# Homo sapiens Putative Polycomb group protein ASXL2 (ASXL2)

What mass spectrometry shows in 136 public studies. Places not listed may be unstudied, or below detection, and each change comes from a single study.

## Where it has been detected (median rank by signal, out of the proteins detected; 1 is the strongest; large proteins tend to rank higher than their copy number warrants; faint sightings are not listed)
K029A cells  no. 900 of 6600 (1 study)
interventricular septum  no. 870 of 5400 (1 study)
EBC-1 cells  no. 1500 of 7100 (1 study)
D283 Med cells  no. 2700 of 9600 (1 study)
RPE1 cells  no. 1600 of 2900 (1 study)
MD55A3 cells  no. 2700 of 7700 (1 study)
JJN-3 cells  no. 3000 of 8400 (1 study)
NCI-H929 cells  no. 3200 of 8500 (1 study)
Jurkat cells  no. 3100 of 7700 (3 studies, 2400 to 5900)
AMO-1 cells  no. 2800 of 5300 (1 study)
Ewing sarcoma cells  no. 3300 of 7300 (1 study)
SUM159PT cells  no. 3400 of 6800 (2 studies, 2900 to 4000)
OCI-Ly1 cells  no. 3700 of 7900 (1 study)
MFM223 and MDA-MB-231 cells  no. 3500 of 6900 (1 study)
HFFF-TERT fibroblasts (Homo sapiens with human cytomegalovirus)  no. 3600 of 7300 (1 study)
Flp-In T-REx 293 cells  no. 4000 of 8300 (1 study)
VL-17A cells  no. 3500 of 6100 (1 study)
OVCAR-3 cells  no. 4200 of 8700 (2 studies, 2900 to 5600)
mesenchymal stem cells  no. 3800 of 6800 (1 study)
LS180 cells  no. 4800 of 11000 (1 study)
HEK293T cells  no. 4100 of 7700 (8 studies, middle half 3200 to 5100)
THP-1 cells  no. 3600 of 5600 (4 studies, 2800 to 4600)
OV231 cells  no. 4100 of 7200 (1 study)
trophectoderm-like cells  no. 4500 of 8600 (1 study)
peripheral blood leukemia cells  no. 3700 of 5600 (1 study)
A549 cells (Homo sapiens with Influenza A virus)  no. 4600 of 8800 (2 studies, 3700 to 5500)
BT-20 cells  no. 4400 of 8100 (1 study)
HaCaT cells (Homo sapiens with Human alphaherpesvirus 1)  no. 4100 of 6600 (1 study)
U937 cells  no. 4300 of 7300 (1 study)
U2OS cells  no. 4700 of 9000 (2 studies, 3800 to 5700)
MCF7 cells  no. 4400 of 7800 (3 studies, 3900 to 5100)
HaCaT cells  no. 4600 of 8100 (2 studies, 4000 to 5300)
KM12 cells  no. 4300 of 6700 (1 study)
HEK293 cells  no. 5000 of 9000 (6 studies, 1200 to 5500)
HFFF-TERT fibroblasts (Homo sapiens with Human betaherpesvirus 5)  no. 4200 of 6200 (1 study)
HepG2 cells  no. 4800 of 8200 (3 studies, 4100 to 6000)
MCF7 and T47D cells  no. 4600 of 7400 (1 study)
fibroblasts  no. 4600 of 7300 (1 study)
fibroblasts (Homo sapiens with Murine respirovirus)  no. 4600 of 7300 (1 study)
HT-1080 cells  no. 4900 of 8200 (1 study)
A375 cells  no. 4900 of 8000 (3 studies, 3100 to 5900)
SH-SY5Y cells  no. 5300 of 9500 (2 studies, 5100 to 5500)
Huh7 cells  no. 5600 of 10000 (2 studies, 5500 to 5600)
MM.1S cells  no. 5000 of 8300 (1 study)
RC-K8 cells  no. 4900 of 7800 (1 study)
SEM cells  no. 5000 of 8100 (1 study)
lymphoma cell lines  no. 5300 of 9100 (1 study)
iPSC-derived retinal pigment epithelium  no. 4800 of 7600 (1 study)
1321N1 cells  no. 5800 of 11000 (1 study)
CD34+ hematopoietic stem/progenitor cells  no. 4700 of 7000 (1 study)
SK-MEL-28 cells  no. 5900 of 11000 (1 study)
MelJuSo cells  no. 4600 of 6700 (1 study)
A549 cells  no. 5100 of 8000 (4 studies, 3200 to 5400)
HAP1 cells  no. 5400 of 8600 (3 studies, 3000 to 5900)
SW620 cells  no. 4900 of 7200 (2 studies, 4500 to 5300)
iPSC-derived macrophages  no. 5600 of 9100 (1 study)
Merkel cell carcinoma xenograft tumor (Homo sapiens with Mus musculus)  no. 6100 of 11000 (1 study)
MDA-MB-468 cells  no. 6200 of 11000 (1 study)
LPS141 cells  no. 5400 of 8200 (1 study)
H441 cells  no. 5300 of 7600 (1 study)
SNU-C5 cells (Homo sapiens with Escherichia coli)  no. 5800 of 9100 (1 study)
NALM-6 cells  no. 5600 of 8100 (1 study)
SW480 cells  no. 5700 of 8500 (2 studies, 5500 to 5900)
MDA-MB-231 cells  no. 6100 of 9400 (3 studies, 1800 to 6300)
iPSC-derived cardiomyocytes  no. 6800 of 11000 (1 study)
PSN1 cells  no. 6200 of 8900 (1 study)

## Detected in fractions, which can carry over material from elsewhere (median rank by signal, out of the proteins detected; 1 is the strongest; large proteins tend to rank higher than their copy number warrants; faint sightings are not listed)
Huh7 cells, nucleus  no. 880 of 4200 (1 study)

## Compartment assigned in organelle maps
nucleus  NCI-H1975 cells, NCI-H2009 cells, NCI-H727 cells, HEK293 cells
high-density nucleosol, including ribosome  MCF7 cells, NCI-H322 cells

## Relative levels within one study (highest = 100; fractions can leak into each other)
SUM185PE cells 100, HCC1599 cells 68, MDA-MB-468 cells 65, HCC1937 cells 60, down to MDA-MB-453 cells 22

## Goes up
invasive carcinoma vs FOXJ1-negative epithelium — laser-microdissected epithelial cells from human fallopian tube lesions and high-grade serous carcinoma — 1.6-fold (n=6)
MG132 (from 2 h after infection) vs no MG132, in vaccinia virus infection at 12 h — human HFFF-TERT fibroblasts — 1.7-fold (n=3)
elesclomol with CuCl2 vs vehicle (DMSO) — human HT-1080 fibrosarcoma cells — 1.4-fold (n=3)
8 uM Bortezomib (4 h) vs untreated, proliferative cells — human IMR90 lung fibroblasts — 1.6-fold (n=4)
day 2 vs day 0 of neuronal differentiation — H9 human embryonic stem cells differentiating into induced neurons by NGN2 induction — 1.4-fold (n=2)
day 4 vs day 0 of neuronal differentiation — H9 human embryonic stem cells differentiating into induced neurons by NGN2 induction — 1.5-fold (n=2)
iPSC 201B7 vs parental dermal fibroblasts — human induced pluripotent stem cells 201B7 vs human dermal fibroblasts HDF1388 in culture — 2.1-fold (n=3)
day 3 of neuronal differentiation vs undifferentiated iPSCs — human KOLF2.1J iPSCs differentiated into neurons in culture — 1.7-fold (n=5)
day 7 of differentiation vs day 0 iPSCs — human Ff-I01 iPSCs differentiated into hepatocyte-like cells in 2D culture — 2-fold (n=3)
10 µM TBBPA vs DMSO (8 days) — in vitro differentiated human SGBS adipocytes — 2-fold (n=4)
10 µM TBBPS vs DMSO (8 days) — in vitro differentiated human SGBS adipocytes — 2.3-fold (n=4)
10 µM TCBPA vs DMSO (8 days) — in vitro differentiated human SGBS adipocytes — 2.6-fold (n=4)
10 µM TCBPS vs DMSO (8 days) — in vitro differentiated human SGBS adipocytes — 2-fold (n=4)

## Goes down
22Rv1 prostate cancer cells vs benign RWPE-1 cells, both in MEM — human 22Rv1 prostate cancer cells vs human RWPE-1 benign prostate epithelial cells — 1.6-fold (n=3)
CR-1-31-B (10 nM, 36 h) vs DMSO — BRAF-inhibitor-resistant human A375R melanoma cells selected with PLX4032 — 1.7-fold (n=4)
differentiated cells vs stem cells — differentiated epithelial cells of human colon organoids grown in vitro vs stem cells of human colon organoids grown in vitro — 1.6-fold (n=3)
5 µM FRB44 vs untreated — patient-derived GNS166 glioma stem cells cultured as adherent neural stem cell cultures — 1.8-fold (n=4)
5 µM FRB56 vs untreated — patient-derived GNS166 glioma stem cells cultured as adherent neural stem cell cultures — 1.7-fold (n=4)
PNPLA3-I148M vs wild-type PNPLA3 — human Hep3B hepatoma cells with endogenous PNPLA3 (HiBiT-tagged) — 1.3-fold (n=8)
replicative senescent vs proliferative — NP-40-insoluble fraction of human IMR90 lung fibroblasts — 1.8-fold (n=4)
Inflachromene (5 days) vs untreated — proliferative early-passage human IMR90 lung fibroblasts — quantified only in untreated (n=3)
day 60 vs day 5 of maturation, wild type — human iPSC-derived cardiomyocytes — quantified only in WT day 5 (n=3)
day 60 vs day 5 of maturation, cTnC D65A mutant — human iPSC-derived cardiomyocytes — 2.6-fold (n=3)
chronic BRAF-inhibitor resistant vs parental, both DMSO-treated — human K029A melanoma cells — 1.4-fold (n=3)
compound T (48 h) vs DMSO — human LNCaP cells — 1.6-fold (n=3)
5 uM brequinar (24 h) vs DMSO — human PaTu-8988T pancreatic cancer cells — 1.3-fold (n=3)
differentiated vs undifferentiated, wild type — human SH-SY5Y neuroblastoma cells — 1.9-fold (n=3)
MVA infection (4 h) vs mock-infected (4 h) — PMA-differentiated human THP-1 macrophages — 1.6-fold (n=2)
MVA infection (12 h) vs mock-infected (12 h) — PMA-differentiated human THP-1 macrophages — 1.9-fold (n=2)
MVA infection with cytosine arabinoside (12 h) vs mock-infected (12 h) — PMA-differentiated human THP-1 macrophages — 1.8-fold (n=2)
TBXT-inhibiting DARPin D4 vs control DARPin E3_5, both with IGFBP3 knockout — human UM-Chor1 chordoma cells expressing Cas9 — quantified only in IGFBP3 KO (n=3)

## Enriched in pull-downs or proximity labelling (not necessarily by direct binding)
anti-IGF2BP3 pull-down vs control IgG, DMSO vehicle — anti-IGF2BP3 or control IgG immunoprecipitates from human HCT116 cells — quantified only in IGF2BP3 DMSO (n=3)
anti-IGF2BP3 pull-down vs control IgG, tunicamycin — anti-IGF2BP3 or control IgG immunoprecipitates from human HCT116 cells — quantified only in IGF2BP3 tunicamycin (n=3)
anti-IGF2BP3 pull-down with RNase wash vs control IgG, DMSO vehicle — anti-IGF2BP3 or control IgG immunoprecipitates from human HCT116 cells — quantified only in IGF2BP3 DMSO RNase (n=3)
AMP-Rlig1 pull-down vs bead control, unstressed cells — pull-downs with recombinant AMP-Rlig1 from lysates of human HEK293 Rlig1-knockout cells vs pull-downs with beads alone from lysates of human HEK293 Rlig1-knockout cells — quantified only in AMP-Rlig1 (n=3)
K57A-Rlig1 pull-down vs bead control, unstressed cells — pull-downs with recombinant K57A-Rlig1 from lysates of human HEK293 Rlig1-knockout cells vs pull-downs with beads alone from lysates of human HEK293 Rlig1-knockout cells — quantified only in K57A-Rlig1 (n=3)
BirA*-CoREST1 pull-down vs BirA*-NLS — streptavidin pull-downs from human HEK293T cells transiently expressing BirA* fusion proteins — 2.6-fold (n=3)
BioID-Myc-EYA4 pull-down vs BioID-Myc alone — streptavidin pull-downs of biotinylated proteins from human HEK293T cells expressing BioID-Myc constructs — 2.6-fold (n=4)
MAFG miniTurbo pull-down (DMSO) vs NLS-miniTurbo control — streptavidin pull-downs of biotinylated proteins from human HEK293T cells expressing miniTurbo fusions — 28-fold (n=2)
IRF9-TurboID vs TurboID-GFP, both with IFN-α2 for 20 min — streptavidin pull-downs of biotinylated proteins from human MRC-5/hTERT lung fibroblasts expressing TurboID fusions — quantified only in IRF9 20 min (n=3)
C/EBPα p42-BirA vs BirA alone — neutravidin pull-downs of biotinylated proteins from human NB4 cells expressing BirA ligase — 3.1-fold (n=8)
TurboID-TRIM52 pull-down vs TurboID-EGFP pull-down, both with epoxomicin — streptavidin pull-downs of biotinylated proteins from human RKO cells expressing TurboID-TRIM52 vs streptavidin pull-downs of biotinylated proteins from human RKO cells expressing TurboID-EGFP — 6.8-fold (n=3)
myc-BirA*-TLE1 proximity labelling vs myc-BirA* alone — streptavidin pull-downs from human U2OS cells expressing myc-BirA* constructs — quantified only in TLE1 bait (n=2)
TurboID-TAp53γ pull-down vs TurboID alone — streptavidin pull-downs from human U2OS Flp-In T-REx cells expressing TurboID fusions, induced with tetracycline for 24 h — 2.4-fold (n=3)
TurboID-Δ133p53α pull-down vs TurboID alone — streptavidin pull-downs from human U2OS Flp-In T-REx cells expressing TurboID fusions, induced with tetracycline for 24 h — 2.7-fold (n=3)
TurboID-Δ133p53β pull-down vs TurboID alone — streptavidin pull-downs from human U2OS Flp-In T-REx cells expressing TurboID fusions, induced with tetracycline for 24 h — 4.3-fold (n=3)

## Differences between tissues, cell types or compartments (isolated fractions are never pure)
nucleus vs cytosol, resting cells — Homo sapiens CD4+ T cells — 3.1-fold higher (n=3)

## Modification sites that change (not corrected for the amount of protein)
K1022 acetylation (Q76L83): MS-275 (3 µM, 24 h) vs untreated — human HAP1 cells — 1.6-fold lower (n=3)
K1229 acetylation (Q76L83): MS-275 (3 µM, 24 h) vs untreated — human HAP1 cells — 1.5-fold lower (n=3)
S1154 phosphorylation (Q76L83): 30 min anti-IgM stimulation vs unstimulated, both with DMSO solvent — human BL-2 Burkitt lymphoma cells — 2.7-fold higher (n=2)
S1154 phosphorylation (Q76L83): 10% serum (10 min) vs untreated — human cardiac myocytes (HCM) in culture — 1.6-fold higher (n=4)
S1154 phosphorylation (Q76L83): 10% serum (10 min) vs untreated — human DLD-1 cells — 1.6-fold higher (n=4)
S1154 phosphorylation (Q76L83): Salmonella infection (30 min) vs uninfected — human HCT116 cells — 2-fold higher (n=3)
S1154 phosphorylation (Q76L83): Salmonella infection (2 h) vs uninfected — human HCT116 cells — 1.7-fold higher (n=3)
S1154 phosphorylation (Q76L83): 10% serum (10 min) vs untreated — human ML-1 cells — 1.7-fold higher (n=4)
S1154 phosphorylation (Q76L83): copanlisib (24 h) vs vehicle control (24 h) — human pancreatic ductal adenocarcinoma cells — 1.6-fold higher (n=3)
S1319 phosphorylation (Q76L83): 10% serum (10 min) vs untreated — human cardiac myocytes (HCM) in culture — 2.4-fold lower (n=4)
S1319 phosphorylation (Q76L83): 10% serum (10 min) vs untreated — human ML-1 cells — 5.8-fold lower (n=4)
S139 phosphorylation (Q76L83): 10% serum (10 min) vs untreated — human DLD-1 cells — 5.7-fold lower (n=4)
S146 phosphorylation (Q76L83): cisplatin for 24 h vs untreated, V5 control cells — human OVCAR5 ovarian cancer cells — 2-fold higher (n=4)
S146 phosphorylation (Q76L83): cisplatin for 24 h vs untreated, V5-CT45 cells — human OVCAR5 ovarian cancer cells — 2-fold higher (n=4)
S156 phosphorylation (Q76L83): MRTX1257 (24 h) vs DMSO — human NCI-H358 lung cancer cells — 1.5-fold lower (n=4)
S156 phosphorylation (Q76L83): MRTX1257 (24 h) vs DMSO — human MIA PaCa-2 pancreatic cancer cells — 1.8-fold lower (n=4)
S156 phosphorylation (Q76L83): vvDD-IL2 vaccinia virus infection vs mock — human PANC-1 pancreatic carcinoma cells — 1.7-fold lower (n=4)
S156 phosphorylation (Q76L83): USP7 inhibitor (2 h) vs untreated — human retinal pigment epithelial cells — 1.4-fold lower (n=3)
S156 phosphorylation (Q76L83): okadaic acid vs untreated — human retinal pigment epithelial cells — 1.7-fold lower (n=3)
S156 phosphorylation (Q76L83): DYRK1A(WT)-SFB overexpression vs parental — human RPE-1 retinal pigment epithelial cells — 1.7-fold lower (n=4)
S156 phosphorylation (Q76L83): kinase-dead DYRK1A(K188R)-SFB vs wild-type DYRK1A-SFB overexpression — human RPE-1 retinal pigment epithelial cells — 1.5-fold higher (n=4)
S156 phosphorylation (Q76L83): 4 days vs 0 min of differentiation — human pluripotent stem cells differentiating into cerebral organoids — 1.3-fold lower (n=4)
S156 phosphorylation (Q76L83): 8 days vs 0 min of differentiation — human pluripotent stem cells differentiating into cerebral organoids — 1.6-fold lower (n=4)
S224 phosphorylation (Q76L83): 10% serum (10 min) vs untreated — human BT-474 cells — 1.6-fold higher (n=4)
S224 phosphorylation (Q76L83): DYRK1B-SFB overexpression (doxycycline, 36 h) vs DYRK1B control line — human RPE1 epithelial cells — 2.5-fold lower (n=2)
S224 phosphorylation (Q76L83): DYRK1A(WT)-SFB overexpression vs parental — human RPE-1 retinal pigment epithelial cells — 1.9-fold lower (n=4)
S224 phosphorylation (Q76L83): kinase-dead DYRK1A(K188R)-SFB vs wild-type DYRK1A-SFB overexpression — human RPE-1 retinal pigment epithelial cells — 1.7-fold higher (n=4)
S224 phosphorylation (Q76L83): MRTX1257 (72 h) vs DMSO — human SW837 colorectal cancer cells — 1.4-fold higher (n=4)
S395 phosphorylation (Q76L83): DYRK1A(WT)-SFB overexpression vs parental — human RPE-1 retinal pigment epithelial cells — 2-fold lower (n=4)
S395 phosphorylation (Q76L83): kinase-dead DYRK1A(K188R)-SFB vs wild-type DYRK1A-SFB overexpression — human RPE-1 retinal pigment epithelial cells — 1.8-fold higher (n=4)
S440 phosphorylation (Q76L83): SCF (30 min) vs untreated — human skin-derived mast cells cultured from skin — quantified only in SCF 30 min (n=3)
S440 phosphorylation (Q76L83): SCF (30 min) vs untreated — human skin-derived mast cells cultured from foreskin tissue — quantified only in SCF 30 min (n=3)
S524 phosphorylation (Q76L83): MRTX1257 (24 h) vs DMSO — human NCI-H358 lung cancer cells — 1.4-fold lower (n=4)
S524 phosphorylation (Q76L83): vvDD-IL2 vaccinia virus infection vs mock — human PANC-1 pancreatic carcinoma cells — 1.4-fold lower (n=4)
S524 phosphorylation (Q76L83): 8 days vs 0 min of differentiation — human pluripotent stem cells differentiating into cerebral organoids — 1.5-fold lower (n=4)
S526 phosphorylation (Q76L83): 10% serum (10 min) vs untreated — human DLD-1 cells — 70-fold lower (n=4)
S562 phosphorylation (Q76L83): MRTX1257 (24 h) vs DMSO — human NCI-H358 lung cancer cells — 1.8-fold lower (n=4)
S562 phosphorylation (Q76L83): Salmonella infection (30 min) vs uninfected — human HCT116 cells — 1.6-fold lower (n=3)
S562 phosphorylation (Q76L83): Salmonella infection (2 h) vs uninfected — human HCT116 cells — 1.9-fold lower (n=3)
S562 phosphorylation (Q76L83): MRTX1257 (24 h) vs DMSO — human MIA PaCa-2 pancreatic cancer cells — 2-fold lower (n=4)
S562 phosphorylation (Q76L83): cisplatin for 24 h vs untreated, V5-CT45 cells — human OVCAR5 ovarian cancer cells — quantified only in CT45 untreated (n=4)
S562 phosphorylation (Q76L83): vvDD-IL2 vaccinia virus infection vs mock — human PANC-1 pancreatic carcinoma cells — 1.5-fold lower (n=4)
S562 phosphorylation (Q76L83): copanlisib plus subasumstat (24 h) vs vehicle control (24 h) — human pancreatic ductal adenocarcinoma cells — 2.1-fold lower (n=3)
S562 phosphorylation (Q76L83): 10 µM ALGERNON (72 h) vs untreated — human U251 glioblastoma cells — 1.8-fold higher (n=4)
S571 phosphorylation (Q76L83): 30 min anti-IgM stimulation vs unstimulated, both with DMSO solvent — human BL-2 Burkitt lymphoma cells — 1.6-fold higher (n=2)
S571 phosphorylation (Q76L83): 10% serum (10 min) vs untreated — human BT-474 cells — 14-fold higher (n=4)
S571 phosphorylation (Q76L83): 10% serum (10 min) vs untreated — human DLD-1 cells — 25-fold higher (n=4)
S571 phosphorylation (Q76L83): 10% serum (10 min) vs untreated — human HaCaT cells — 4.3-fold higher (n=4)
S571 phosphorylation (Q76L83): 10% serum (10 min) vs untreated — human MIA PaCa-2 cells — 4.6-fold higher (n=4)
S571 phosphorylation (Q76L83): vvDD-IL2 vaccinia virus infection vs mock — human PANC-1 pancreatic carcinoma cells — 1.5-fold higher (n=4)
S571 phosphorylation (Q76L83): additional 10% serum (10 min) vs untreated — human SU-DHL-4 cells — 3-fold higher (n=4)
S634 phosphorylation (Q76L83): 10% serum (10 min) vs untreated — human HaCaT cells — 63-fold higher (n=4)
S637 phosphorylation (Q76L83): 10% serum (10 min) vs untreated — human BT-474 cells — 9.2-fold higher (n=4)
S637 phosphorylation (Q76L83): 10% serum (10 min) vs untreated — human cardiac myocytes (HCM) in culture — 4.8-fold higher (n=4)
S834 phosphorylation (Q76L83): 10% serum (10 min) vs untreated — human cardiac myocytes (HCM) in culture — 1.9-fold lower (n=4)
S834 phosphorylation (Q76L83): USP7 inhibitor (2 h) vs untreated — human retinal pigment epithelial cells — 1.4-fold lower (n=3)
S834 phosphorylation (Q76L83): USP7 inhibitor (4 h) vs untreated — human retinal pigment epithelial cells — 1.6-fold lower (n=2)
S845 phosphorylation (Q76L83): 10% serum (10 min) vs untreated — human cardiac myocytes (HCM) in culture — 2.4-fold lower (n=4)
S845 phosphorylation (Q76L83): LB-100 (4 µM, 12 h) vs untreated — human SW-480 colorectal adenocarcinoma cells — 2.1-fold lower (n=4)
S885 phosphorylation (Q76L83): vvDD-IL2 vaccinia virus infection vs mock — human PANC-1 pancreatic carcinoma cells — 1.4-fold lower (n=4)